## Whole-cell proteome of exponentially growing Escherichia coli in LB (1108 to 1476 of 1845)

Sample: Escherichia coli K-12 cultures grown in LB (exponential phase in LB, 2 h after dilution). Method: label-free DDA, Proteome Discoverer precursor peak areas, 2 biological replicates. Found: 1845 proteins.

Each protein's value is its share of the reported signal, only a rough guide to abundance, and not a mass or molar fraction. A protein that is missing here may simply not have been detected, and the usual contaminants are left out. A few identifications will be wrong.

| rank | gene | share (ppm) |
| --- | --- | --- |
| 1108 | gstA | 29 |
| 1109 | pldA | 29 |
| 1110 | fre | 29 |
| 1111 | rseB | 28 |
| 1112 | uvrB | 28 |
| 1113 | dsdA | 28 |
| 1114 | nanR | 28 |
| 1115 | mukF | 28 |
| 1116 | pntB | 28 |
| 1117 | gatA | 28 |
| 1118 | lsrF | 28 |
| 1119 | fabY | 28 |
| 1120 | arcB | 27 |
| 1121 | yjjA | 27 |
| 1122 | yccU | 27 |
| 1123 | yccF | 27 |
| 1124 | ptsN | 27 |
| 1125 | fabR | 27 |
| 1126 | qmcA | 27 |
| 1127 | bfr | 27 |
| 1128 | yceI | 27 |
| 1129 | gutQ | 27 |
| 1130 | lolD | 27 |
| 1131 | ygiF | 27 |
| 1132 | yfaY | 27 |
| 1133 | dkgB | 27 |
| 1134 | fadB | 27 |
| 1135 | speE | 26 |
| 1136 | apaH | 26 |
| 1137 | yqjI | 26 |
| 1138 | sspB | 26 |
| 1139 | emtA | 26 |
| 1140 | lnt | 26 |
| 1141 | yebY | 26 |
| 1142 | lsrB | 26 |
| 1143 | rng | 26 |
| 1144 | ratB | 26 |
| 1145 | gpr | 25 |
| 1146 | tamA | 25 |
| 1147 | yhbS | 25 |
| 1148 | ybhA | 25 |
| 1149 | asmA | 25 |
| 1150 | ybaK | 25 |
| 1151 | ptsP | 25 |
| 1152 | trkA | 25 |
| 1153 | ybaY | 25 |
| 1154 | tatC | 25 |
| 1155 | rimP | 25 |
| 1156 | xylF | 25 |
| 1157 | yjhU | 25 |
| 1158 | grxA | 25 |
| 1159 | rcsD | 25 |
| 1160 | cysI | 24 |
| 1161 | rlmF | 24 |
| 1162 | ydeN | 24 |
| 1163 | yhhW | 24 |
| 1164 | flgK | 24 |
| 1165 | lptC | 24 |
| 1166 | lpxC | 24 |
| 1167 | pyrD | 24 |
| 1168 | ygiQ | 24 |
| 1169 | mltA | 24 |
| 1170 | trxC | 24 |
| 1171 | ftsE | 24 |
| 1172 | mrr | 23 |
| 1173 | rluF | 23 |
| 1174 | lolC | 23 |
| 1175 | rsmF | 23 |
| 1176 | cnoX | 23 |
| 1177 | yebE | 23 |
| 1178 | waaG | 23 |
| 1179 | sapA | 23 |
| 1180 | yebG | 23 |
| 1181 | intS | 23 |
| 1182 | insH6 | 22 |
| 1183 | rseP | 22 |
| 1184 | yciT | 22 |
| 1185 | mltG | 22 |
| 1186 | serA | 22 |
| 1187 | lpxM | 22 |
| 1188 | artP | 22 |
| 1189 | yiiM | 22 |
| 1190 | amiC | 22 |
| 1191 | hha | 22 |
| 1192 | yghA | 22 |
| 1193 | dtd | 22 |
| 1194 | lpxT | 22 |
| 1195 | rsfS | 21 |
| 1196 | hisC | 21 |
| 1197 | trmL | 21 |
| 1198 | bepA | 21 |
| 1199 | gph | 21 |
| 1200 | rnd | 21 |
| 1201 | ygiN | 21 |
| 1202 | mepA | 21 |
| 1203 | sodC | 21 |
| 1204 | yjgR | 20 |
| 1205 | selA | 20 |
| 1206 | otsA | 20 |
| 1207 | ispU | 20 |
| 1208 | kgtP | 20 |
| 1209 | yihX | 20 |
| 1210 | ybbO | 20 |
| 1211 | sufB | 20 |
| 1212 | yjgM | 20 |
| 1213 | ynhG | 20 |
| 1214 | ygeR | 20 |
| 1215 | ghrA | 20 |
| 1216 | recJ | 20 |
| 1217 | dhaK | 20 |
| 1218 | gloC | 20 |
| 1219 | yafC | 20 |
| 1220 | yddB | 20 |
| 1221 | fepB | 20 |
| 1222 | frmR | 20 |
| 1223 | cysM | 19 |
| 1224 | dapE | 19 |
| 1225 | lptG | 19 |
| 1226 | tamB | 19 |
| 1227 | prpC | 19 |
| 1228 | ytfP | 19 |
| 1229 | nhaB | 19 |
| 1230 | yecD | 19 |
| 1231 | mltB | 19 |
| 1232 | ydhR | 19 |
| 1233 | hflD | 19 |
| 1234 | pcm | 19 |
| 1235 | entF | 19 |
| 1236 | yigB | 19 |
| 1237 | dppD | 19 |
| 1238 | marA | 19 |
| 1239 | cdh | 19 |
| 1240 | hemH | 19 |
| 1241 | coaBC | 18 |
| 1242 | ybjQ | 18 |
| 1243 | yccJ | 18 |
| 1244 | pheP | 18 |
| 1245 | livJ | 18 |
| 1246 | ung | 18 |
| 1247 | trpE | 18 |
| 1248 | edd | 18 |
| 1249 | pqqL | 18 |
| 1250 | codA | 18 |
| 1251 | ivy | 18 |
| 1252 | hemN | 18 |
| 1253 | ttdA | 18 |
| 1254 | ppk | 18 |
| 1255 | yajD | 17 |
| 1256 | hybO | 17 |
| 1257 | sbcC | 17 |
| 1258 | yaiW | 17 |
| 1259 | yqcA | 17 |
| 1260 | nadR | 17 |
| 1261 | sra | 17 |
| 1262 | efeB | 17 |
| 1263 | pxpC | 17 |
| 1264 | cfa | 17 |
| 1265 | qorB | 17 |
| 1266 | copA | 17 |
| 1267 | letB | 17 |
| 1268 | galK | 17 |
| 1269 | dapF | 17 |
| 1270 | rpoE | 17 |
| 1271 | ppx | 17 |
| 1272 | pabB | 17 |
| 1273 | rna | 17 |
| 1274 | cspB | 17 |
| 1275 | melA | 17 |
| 1276 | azoR | 17 |
| 1277 | yjaG | 17 |
| 1278 | tesA | 17 |
| 1279 | ftnA | 17 |
| 1280 | araF | 17 |
| 1281 | ycgM | 17 |
| 1282 | racR | 16 |
| 1283 | zapB | 16 |
| 1284 | yidB | 16 |
| 1285 | nuoJ | 16 |
| 1286 | proV | 16 |
| 1287 | surE | 16 |
| 1288 | ytfB | 16 |
| 1289 | lpxL | 16 |
| 1290 | yojI | 16 |
| 1291 | artJ | 16 |
| 1292 | purM | 16 |
| 1293 | nfo | 16 |
| 1294 | ybgC | 16 |
| 1295 | envC | 16 |
| 1296 | ppsR | 16 |
| 1297 | nlpE | 16 |
| 1298 | aroD | 16 |
| 1299 | rsmJ | 16 |
| 1300 | wecG | 16 |
| 1301 | ybaL | 16 |
| 1302 | rnhB | 16 |
| 1303 | fxsA | 16 |
| 1304 | pdxI | 16 |
| 1305 | rihC | 16 |
| 1306 | ubiF | 15 |
| 1307 | cobB | 15 |
| 1308 | gadA | 15 |
| 1309 | yegH | 15 |
| 1310 | uppP | 15 |
| 1311 | pncC | 15 |
| 1312 | menC | 15 |
| 1313 | waaA | 15 |
| 1314 | purF | 15 |
| 1315 | ybjS | 15 |
| 1316 | ilvB | 15 |
| 1317 | yicH | 15 |
| 1318 | lplA | 15 |
| 1319 | agaR | 15 |
| 1320 | speD | 15 |
| 1321 | thiB | 15 |
| 1322 | folB | 15 |
| 1323 | glnG | 15 |
| 1324 | tyrA | 15 |
| 1325 | ydfZ | 15 |
| 1326 | lpxB | 15 |
| 1327 | sufD | 15 |
| 1328 | dusB | 15 |
| 1329 | ccmE | 15 |
| 1330 | fpr | 15 |
| 1331 | diaA | 15 |
| 1332 | tsgA | 15 |
| 1333 | flgC | 15 |
| 1334 | hisF | 15 |
| 1335 | purN | 15 |
| 1336 | panE | 15 |
| 1337 | proX | 15 |
| 1338 | ilvE | 15 |
| 1339 | cutC | 15 |
| 1340 | eutC | 15 |
| 1341 | nuoM | 15 |
| 1342 | cadB | 14 |
| 1343 | yceB | 14 |
| 1344 | ydcH | 14 |
| 1345 | yigI | 14 |
| 1346 | dmlA | 14 |
| 1347 | mscM | 14 |
| 1348 | yqjG | 14 |
| 1349 | waaP | 14 |
| 1350 | ugpQ | 14 |
| 1351 | sixA | 14 |
| 1352 | tesB | 14 |
| 1353 | dnaQ | 14 |
| 1354 | truC | 14 |
| 1355 | mnmC | 14 |
| 1356 | argH | 14 |
| 1357 | yciI | 14 |
| 1358 | fhuC | 14 |
| 1359 | metI | 14 |
| 1360 | cspD | 14 |
| 1361 | recN | 14 |
| 1362 | sbcB | 14 |
| 1363 | yjdN | 14 |
| 1364 | pdxY | 14 |
| 1365 | nsrR | 14 |
| 1366 | menF | 14 |
| 1367 | dinI | 14 |
| 1368 | epmA | 14 |
| 1369 | lrhA | 14 |
| 1370 | yaiI | 14 |
| 1371 | yhcN | 14 |
| 1372 | malT | 14 |
| 1373 | ampC | 14 |
| 1374 | waaZ | 14 |
| 1375 | rcnB | 14 |
| 1376 | ruvB | 13 |
| 1377 | pflA | 13 |
| 1378 | flgM | 13 |
| 1379 | amiA | 13 |
| 1380 | chrR | 13 |
| 1381 | lacI | 13 |
| 1382 | yfiH | 13 |
| 1383 | lhgD | 13 |
| 1384 | yfcH | 13 |
| 1385 | glnE | 13 |
| 1386 | proXp-y | 13 |
| 1387 | amiB | 13 |
| 1388 | wecF | 13 |
| 1389 | mqo | 13 |
| 1390 | yniA | 13 |
| 1391 | helD | 13 |
| 1392 | frsA | 13 |
| 1393 | uspD | 13 |
| 1394 | hisA | 13 |
| 1395 | relA | 13 |
| 1396 | pdhR | 13 |
| 1397 | gstB | 13 |
| 1398 | epmB | 12 |
| 1399 | thiD | 12 |
| 1400 | epd | 12 |
| 1401 | actP | 12 |
| 1402 | ygjR | 12 |
| 1403 | dcyD | 12 |
| 1404 | gudD | 12 |
| 1405 | sbp | 12 |
| 1406 | rnt | 12 |
| 1407 | ycjF | 12 |
| 1408 | gatZ | 12 |
| 1409 | topB | 12 |
| 1410 | cheY | 12 |
| 1411 | ispE | 12 |
| 1412 | mltC | 12 |
| 1413 | trpC | 12 |
| 1414 | curA | 12 |
| 1415 | macA | 12 |
| 1416 | ydgJ | 12 |
| 1417 | miaA | 12 |
| 1418 | fucO | 12 |
| 1419 | ybdG | 12 |
| 1420 | hcxB | 12 |
| 1421 | prlF | 12 |
| 1422 | fliI | 12 |
| 1423 | ttdB | 12 |
| 1424 | cysJ | 12 |
| 1425 | tcyN | 12 |
| 1426 | uhpA | 12 |
| 1427 | evgA | 12 |
| 1428 | yajL | 11 |
| 1429 | mak | 11 |
| 1430 | rsxB | 11 |
| 1431 | maa | 11 |
| 1432 | ybjL | 11 |
| 1433 | mdtK | 11 |
| 1434 | ahr | 11 |
| 1435 | rsmI | 11 |
| 1436 | betB | 11 |
| 1437 | yqgF | 11 |
| 1438 | yhjV | 11 |
| 1439 | purT | 11 |
| 1440 | rbsD | 11 |
| 1441 | ytfJ | 11 |
| 1442 | nudJ | 11 |
| 1443 | csdA | 11 |
| 1444 | dhaL | 11 |
| 1445 | moaE | 11 |
| 1446 | yidR | 11 |
| 1447 | rsd | 11 |
| 1448 | pspE | 11 |
| 1449 | lsrA | 10 |
| 1450 | sapF | 10 |
| 1451 | smrB | 10 |
| 1452 | greB | 10 |
| 1453 | flhA | 10 |
| 1454 | fadE | 10 |
| 1455 | cmoM | 10 |
| 1456 | xynR | 10 |
| 1457 | csrD | 10 |
| 1458 | pdxA | 10 |
| 1459 | csqR | 10 |
| 1460 | ygfB | 10 |
| 1461 | astD | 10 |
| 1462 | nlpA | 9.9 |
| 1463 | cca | 9.8 |
| 1464 | rpoH | 9.8 |
| 1465 | ybjI | 9.8 |
| 1466 | fhuD | 9.7 |
| 1467 | tilS | 9.7 |
| 1468 | cueO | 9.6 |
| 1469 | cytR | 9.6 |
| 1470 | ubiC | 9.4 |
| 1471 | mqsA | 9.4 |
| 1472 | yrfG | 9.4 |
| 1473 | glgC | 9.3 |
| 1474 | yfaE | 9.3 |
| 1475 | yjdC | 9.3 |
| 1476 | thiL | 9.2 |